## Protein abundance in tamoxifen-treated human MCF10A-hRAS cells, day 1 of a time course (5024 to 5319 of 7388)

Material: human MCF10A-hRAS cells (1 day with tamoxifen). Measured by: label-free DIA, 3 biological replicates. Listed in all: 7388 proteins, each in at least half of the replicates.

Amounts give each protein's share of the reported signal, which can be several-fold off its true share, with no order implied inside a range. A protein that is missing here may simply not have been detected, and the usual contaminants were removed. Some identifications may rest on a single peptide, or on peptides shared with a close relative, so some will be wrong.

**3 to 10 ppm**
ACAD10 (Acyl-CoA dehydrogenase family member 10)
ACBD6 (Acyl-CoA-binding domain-containing protein 6)
ACTR3B (Actin-related protein 3B)
AFAP1 (Actin filament-associated protein 1)
AGA (N(4)-(beta-N-acetylglucosaminyl)-L-asparaginase)
AGAP3 (Arf-GAP with GTPase, ANK repeat and PH domain-containing protein 3)
AGPAT1 (1-acyl-sn-glycerol-3-phosphate acyltransferase alpha)
AKAP10 (A-kinase anchor protein 10, mitochondrial)
ALDH3B1 (Aldehyde dehydrogenase family 3 member B1)
ALDOB (Fructose-bisphosphate aldolase B)
AMZ2 (Archaemetzincin-2)
ANAPC4 (Anaphase-promoting complex subunit 4)
AP3B2 (AP-3 complex subunit beta-2)
AP3S2 (AP-3 complex subunit sigma-2)
APPL2 (DCC-interacting protein 13-beta)
ARAF (Serine/threonine-protein kinase A-Raf)
ARHGAP23 (Rho GTPase-activating protein 23)
ASF1A (Histone chaperone ASF1A)
ATP11A (Phospholipid-transporting ATPase IH)
ATP9A (Probable phospholipid-transporting ATPase IIA)
ATPAF2 (ATP synthase mitochondrial F1 complex assembly factor 2)
ATR (Serine/threonine-protein kinase ATR)
AZGP1 (Zinc-alpha-2-glycoprotein)
B3GALT6 (Beta-1,3-galactosyltransferase 6)
BAD (Bcl2-associated agonist of cell death)
BAIAP2L2 (BAR/IMD domain-containing adapter protein 2-like 2)
BDH2 (Dehydrogenase/reductase SDR family member 6)
BET1 (BET1 homolog)
BET1L (BET1-like protein)
BLOC1S2 (Biogenesis of lysosome-related organelles complex 1 subunit 2)
BMP2K (BMP-2-inducible protein kinase)
BOD1L1 (Biorientation of chromosomes in cell division protein 1-like 1)
BOLA1 (BolA-like protein 1)
BPGM (Bisphosphoglycerate mutase)
BRAP (BRCA1-associated protein)
C15orf40 (UPF0235 protein C15orf40)
C17orf75 (Protein Njmu-R1)
C19orf25 (UPF0449 protein C19orf25)
CAAP1 (Caspase activity and apoptosis inhibitor 1)
CAMLG (Guided entry of tail-anchored proteins factor CAMLG)
CARD19 (Caspase recruitment domain-containing protein 19)
CASP7 (Caspase-7)
CASZ1 (Zinc finger protein castor homolog 1)
CBS (Cystathionine beta-synthase)
CCDC186 (Coiled-coil domain-containing protein 186)
CDC40 (Pre-mRNA-processing factor 17)
CDK13 (Cyclin-dependent kinase 13)
CDK5RAP2 (CDK5 regulatory subunit-associated protein 2)
CENPB (Major centromere autoantigen B)
CEP43 (Centrosomal protein 43)
CFAP36 (Cilia- and flagella-associated protein 36)
CIAO3 (Cytosolic iron-sulfur assembly component 3)
CLU (Clusterin)
CNOT4 (CCR4-NOT transcription complex subunit 4)
CNPY3 (Protein canopy homolog 3)
COL4A2 (Collagen alpha-2(IV) chain)
CPNE8 (Copine-8)
CREB1 (Cyclic AMP-responsive element-binding protein 1)
CROT (Peroxisomal carnitine O-octanoyltransferase)
CTSH (Pro-cathepsin H)
CTSV (Cathepsin L2)
DGAT1 (Diacylglycerol O-acyltransferase 1)
DNAJC15 (DnaJ homolog subfamily C member 15)
DNAJC5 (DnaJ homolog subfamily C member 5)
DNASE1L1 (Deoxyribonuclease-1-like 1)
DUSP11 (RNA/RNP complex-1-interacting phosphatase)
DVL1 (Segment polarity protein dishevelled homolog DVL-1)
E2F4 (Transcription factor E2F4)
EGLN1 (Egl nine homolog 1)
ELOVL5 (Very long chain fatty acid elongase 5)
EMSY (BRCA2-interacting transcriptional repressor EMSY)
EPDR1 (Mammalian ependymin-related protein 1)
EPHA1 (Ephrin type-A receptor 1)
ERF (ETS domain-containing transcription factor ERF)
ESRRA (Steroid hormone receptor ERR1)
ETV3 (ETS translocation variant 3)
EVA1A (Protein eva-1 homolog A)
EXOC6 (Exocyst complex component 6)
EXOG (Nuclease EXOG, mitochondrial)
FAM50B (Protein FAM50B)
FBXO38 (F-box only protein 38)
FBXW9 (F-box/WD repeat-containing protein 9)
FOXK2 (Forkhead box protein K2)
FPGT (Fucose-1-phosphate guanylyltransferase)
GAA (Lysosomal alpha-glucosidase)
GALT (Galactose-1-phosphate uridylyltransferase)
GCFC2 (Intron Large complex component GCFC2)
GDAP2 (Ganglioside-induced differentiation-associated protein 2)
GEMIN2 (Gem-associated protein 2)
GNAI1 (Guanine nucleotide-binding protein G(i) subunit alpha-1)
GPALPP1 (GPALPP motifs-containing protein 1)
GRN (Progranulin)
GTF2H2/GTF2H2C (General transcription factor IIH subunit 2)
GTF2H3 (General transcription factor IIH subunit 3)
GXYLT1 (Glucoside xylosyltransferase 1)
HDAC7 (Histone deacetylase 7)
HELLS (Lymphoid-specific helicase)
HELZ (Probable helicase with zinc finger domain)
HIP1 (Huntingtin-interacting protein 1)
HMGN2 (Non-histone chromosomal protein HMG-17)
HPDL (4-hydroxyphenylpyruvate dioxygenase-like protein)
HPF1 (Histone PARylation factor 1)
HPS3 (BLOC-2 complex member HPS3)
HSPB8 (Heat shock protein beta-8)
IFIT5 (Interferon-induced protein with tetratricopeptide repeats 5)
INIP (SOSS complex subunit C)
INTS12 (Integrator complex subunit 12)
INTS2 (Integrator complex subunit 2)
IRAK4 (Interleukin-1 receptor-associated kinase 4)
ISCU (Iron-sulfur cluster assembly enzyme ISCU)
JAK1 (Tyrosine-protein kinase JAK1)
KAT7 (Histone acetyltransferase KAT7)
KCT2 (Keratinocyte-associated transmembrane protein 2)
KDM5C (Lysine-specific demethylase 5C)
KIDINS220 (Kinase D-interacting substrate of 220 kDa)
KIF3B (Kinesin-like protein KIF3B)
KRI1 (Protein KRI1 homolog)
LGMN (Legumain)
LPGAT1 (Acyl-CoA:lysophosphatidylglycerol acyltransferase 1)
LRCH1 (Leucine-rich repeat and calponin homology domain-containing protein 1)
LRRC8C (Volume-regulated anion channel subunit LRRC8C)
LY6D (Lymphocyte antigen 6D)
LY75 (Lymphocyte antigen 75)
MACO1 (Macoilin)
MAP3K7 (Mitogen-activated protein kinase kinase kinase 7)
MAST2 (Microtubule-associated serine/threonine-protein kinase 2)
MCRIP1 (Mapk-regulated corepressor-interacting protein 1)
MEAF6 (Chromatin modification-related protein MEAF6)
MECP2 (Methyl-CpG-binding protein 2)
MECR (Enoyl-[acyl-carrier-protein] reductase, mitochondrial)
MED10 (Mediator of RNA polymerase II transcription subunit 10)
MFSD3 (Major facilitator superfamily domain-containing protein 3)
MGP (Matrix Gla protein)
MLLT11 (Protein AF1q)
MMAA (Methylmalonic aciduria type A protein, mitochondrial)
MMP19 (Matrix metalloproteinase-19)
MOB1A (MOB kinase activator 1A)
MOSPD2 (Motile sperm domain-containing protein 2)
MRPL42 (Large ribosomal subunit protein mL42)
MTERF4 (Transcription termination factor 4, mitochondrial)
MTMR1 (Phosphatidylinositol-3-phosphate phosphatase MTMR1)
MTMR14 (Phosphatidylinositol-3,5-bisphosphate 3-phosphatase MTMR14)
MTSS2 (Protein MTSS 2)
NAB2 (NGFI-A-binding protein 2)
NAF1 (H/ACA ribonucleoprotein complex non-core subunit NAF1)
NCAM2 (Neural cell adhesion molecule 2)
NCBP2AS2 (Protein NCBP2AS2)
NDE1 (Nuclear distribution protein nudE homolog 1)
NDUFV3 (NADH dehydrogenase [ubiquinone] flavoprotein 3, mitochondrial)
NEPRO (Nucleolus and neural progenitor protein)
NEU1 (Sialidase-1)
NF1 (Neurofibromin)
NISCH (Nischarin)
NOL12 (Nucleolar protein 12)
NOL8 (Nucleolar protein 8)
NPRL3 (GATOR1 complex protein NPRL3)
NQO2 (Ribosyldihydronicotinamide dehydrogenase [quinone])
NSMCE2 (E3 SUMO-protein ligase NSE2)
NSUN4 (5-cytosine rRNA methyltransferase NSUN4)
NUDT15 (Nucleotide triphosphate diphosphatase NUDT15)
OCLN (Occludin)
OSMR (Oncostatin-M-specific receptor subunit beta)
OTUB2 (Ubiquitin thioesterase OTUB2)
PCF11 (Pre-mRNA cleavage complex 2 protein Pcf11)
PCIF1 (mRNA (2'-O-methyladenosine-N(6)-)-methyltransferase)
PDCL (Phosducin-like protein)
PEX3 (Peroxisomal biogenesis factor 3)
PGGT1B (Geranylgeranyl transferase type-1 subunit beta)
PHACTR4 (Phosphatase and actin regulator 4)
PHLDA1 (Pleckstrin homology-like domain family A member 1)
PIAS1 (E3 SUMO-protein ligase PIAS1)
PICK1 (PRKCA-binding protein)
PINX1 (PIN2/TERF1-interacting telomerase inhibitor 1)
PISD (Phosphatidylserine decarboxylase)
PLCB4 (1-phosphatidylinositol 4,5-bisphosphate phosphodiesterase beta-4)
PLCG2 (1-phosphatidylinositol 4,5-bisphosphate phosphodiesterase gamma-2)
PLSCR3 (Phospholipid scramblase 3)
PNPLA4 (Patatin-like phospholipase domain-containing protein 4)
POF1B (Protein POF1B)
POLR3G (DNA-directed RNA polymerase III subunit RPC7)
POP4 (Ribonuclease P protein subunit p29)
POTEKP (Putative beta-actin-like protein 3)
PPOX (Protoporphyrinogen oxidase)
PPP1R9B (Neurabin-2)
PRKAB1 (5'-AMP-activated protein kinase subunit beta-1)
PRKAR1B (cAMP-dependent protein kinase type I-beta regulatory subunit)
PRKRIP1 (PRKR-interacting protein 1)
PRPF39 (Pre-mRNA-processing factor 39)
R3HCC1 (R3H and coiled-coil domain-containing protein 1)
RAB33B (Ras-related protein Rab-33B)
RAB4B (Ras-related protein Rab-4B)
RAB6B (Ras-related protein Rab-6B)
RASAL1 (RasGAP-activating-like protein 1)
RASSF7 (Ras association domain-containing protein 7)
RBCK1 (RanBP-type and C3HC4-type zinc finger-containing protein 1)
RBPJ (Recombining binding protein suppressor of hairless)
RFK (Riboflavin kinase)
RFX1 (MHC class II regulatory factor RFX1)
RGPD4 (RanBP2-like and GRIP domain-containing protein 4)
RINT1 (RAD50-interacting protein 1)
RLIG1 (RNA ligase 1)
RNF123 (E3 ubiquitin-protein ligase RNF123)
RPLP0P6 (Putative ribosomal protein uL10-like)
RUFY2 (RUN and FYVE domain-containing protein 2)
SCAF11 (Protein SCAF11)
SCAMP4 (Secretory carrier-associated membrane protein 4)
SCNN1B (Epithelial sodium channel subunit beta)
SEPTIN6 (Septin-6)
SERF2 (Small EDRK-rich factor 2)
SERPINA3 (Alpha-1-antichymotrypsin)
SETD1A (Histone-lysine N-methyltransferase SETD1A)
SIGIRR (Single Ig IL-1-related receptor)
SLC25A40 (Mitochondrial glutathione transporter SLC25A40)
SLC26A2 (Sulfate transporter)
SLC27A2 (Long-chain fatty acid transport protein 2)
SLC33A1 (Acetyl-coenzyme A transporter 1)
SLC37A2 (Glucose-6-phosphate exchanger SLC37A2)
SLC44A1 (Choline transporter-like protein 1)
SMAD3 (Mothers against decapentaplegic homolog 3)
SMYD5 (Protein-lysine N-trimethyltransferase SMYD5)
SNX18 (Sorting nexin-18)
SNX24 (Sorting nexin-24)
SNX7 (Sorting nexin-7)
SPAST (Spastin)
SRGAP2 (SLIT-ROBO Rho GTPase-activating protein 2)
SSNA1 (Microtubule nucleation factor SSNA1)
STARD7 (StAR-related lipid transfer protein 7, mitochondrial)
STK32C (Serine/threonine-protein kinase 32C)
STK39 (STE20/SPS1-related proline-alanine-rich protein kinase)
STX10 (Syntaxin-10)
STX17 (Syntaxin-17)
SUDS3 (Sin3 histone deacetylase corepressor complex component SDS3)
SUMF1 (Formylglycine-generating enzyme)
SURF1 (Surfeit locus protein 1)
SUSD2 (Sushi domain-containing protein 2)
TAF7 (Transcription initiation factor TFIID subunit 7)
TANC2 (Protein TANC2)
TARBP1 (tRNA (guanosine(18)-2'-O)-methyltransferase TARBP1)
TBC1D22A (TBC1 domain family member 22A)
TCHHL1 (Trichohyalin-like protein 1)
TDG (G/T mismatch-specific thymine DNA glycosylase)
TFAP2A (Transcription factor AP-2-alpha)
TFCP2L1 (Transcription factor CP2-like protein 1)
THEM4 (Acyl-coenzyme A thioesterase THEM4)
THOC7 (THO complex subunit 7)
TIMM17A (Mitochondrial import inner membrane translocase subunit Tim17-A)
TK2 (Thymidine kinase 2, mitochondrial)
TLK2 (Serine/threonine-protein kinase tousled-like 2)
TMBIM6 (Bax inhibitor 1)
TMED3 (Transmembrane emp24 domain-containing protein 3)
TMEM102 (Transmembrane protein 102)
TMEM106B (Transmembrane protein 106B)
TMEM168 (Transmembrane protein 168)
TMEM245 (Transmembrane protein 245)
TMEM38B (Trimeric intracellular cation channel type B)
TOR4A (Torsin-4A)
TPMT (Thiopurine S-methyltransferase)
TRAPPC6B (Trafficking protein particle complex subunit 6B)
TRIAP1 (TP53-regulated inhibitor of apoptosis 1)
TRIM24 (Transcription intermediary factor 1-alpha)
TRIM27 (Zinc finger protein RFP)
TRIM56 (E3 ubiquitin-protein ligase TRIM56)
TRMT2A (tRNA (uracil-5-)-methyltransferase homolog A)
TSEN54 (tRNA-splicing endonuclease subunit Sen54)
TSPAN13/TSPAN31 (Tetraspanin-13)
TXNDC15 (Thioredoxin domain-containing protein 15)
UBE2B (Ubiquitin-conjugating enzyme E2 B)
UBE2D1/UBE2D4 (Ubiquitin-conjugating enzyme E2 D1)
UBE3B (Ubiquitin-protein ligase E3B)
UBIAD1 (UbiA prenyltransferase domain-containing protein 1)
UBL5 (Ubiquitin-like protein 5)
UBL7 (Ubiquitin-like protein 7)
UBR2 (E3 ubiquitin-protein ligase UBR2)
UBR7 (Putative E3 ubiquitin-protein ligase UBR7)
UGT1A6 (UDP-glucuronosyltransferase 1A6)
UNC119B (Protein unc-119 homolog B)
UNC93B1 (Protein unc-93 homolog B1)
UQCR11 (Cytochrome b-c1 complex subunit 10)
USP13 (Ubiquitin carboxyl-terminal hydrolase 13)
VPS41 (Vacuolar protein sorting-associated protein 41 homolog)
VTI1A (Vesicle transport through interaction with t-SNAREs homolog 1A)
WAC (WW domain-containing adapter protein with coiled-coil)
WASF1 (Actin-binding protein WASF1)
WASF3 (Actin-binding protein WASF3)
WDCP (WD repeat and coiled-coil-containing protein)
WDFY1 (WD repeat and FYVE domain-containing protein 1)
WDR7 (WD repeat-containing protein 7)
YBEY (Endoribonuclease YbeY)
YIPF2 (Protein YIPF2)
ZC3H13 (Zinc finger CCCH domain-containing protein 13)
ZDHHC13 (Palmitoyltransferase ZDHHC13)
ZFPL1 (Zinc finger protein-like 1)
ZFYVE1 (Zinc finger FYVE domain-containing protein 1)
ZNF574 (Zinc finger protein 574)
ZNF761 (Zinc finger protein 761)
ZWILCH (Protein zwilch homolog)